Pseudomonas putida 2-isopropylmalate synthase (leuA)

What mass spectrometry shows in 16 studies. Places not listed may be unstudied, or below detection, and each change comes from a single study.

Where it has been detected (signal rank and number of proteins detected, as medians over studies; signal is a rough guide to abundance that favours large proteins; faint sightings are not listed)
cultured cells; rank 120 of 2000 (15 studies, middle half 100 to 190)

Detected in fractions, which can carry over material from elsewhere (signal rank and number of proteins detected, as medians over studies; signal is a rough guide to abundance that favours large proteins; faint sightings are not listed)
cultured cells, membranes; rank 240 of 2400 (1 study)

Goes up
isoprenol vs no isoprenol, in Pseudomonas putida KT2440 strain HGL0640 cultured in M9 glucose medium: 2x (n=3)
high sugar mixture vs glucose minimal medium, evolved strain LSM1, in cells of engineered Pseudomonas putida KT2440 strains: 2.2x (n=4)

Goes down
CRISPRi of PP_0812, PP_4189 vs control strain, in Pseudomonas putida KT2440 isoprenol-producing CRISPRi strains: 1.6x (n=3)
CRISPRi PP_0368+PP_0751+PP_4189 vs control strain, in Pseudomonas putida KT2440 CRISPRi strains engineered for isoprenol production: 2x (n=3)
CRISPRi PP_0751+PP_0814+PP_4189 vs control strain, in Pseudomonas putida KT2440 CRISPRi strains engineered for isoprenol production: 1.7x (n=3)
CRISPRi PP_0812+PP_0813+PP_4189 vs control strain, in Pseudomonas putida KT2440 CRISPRi strains engineered for isoprenol production: 1.5x (n=3)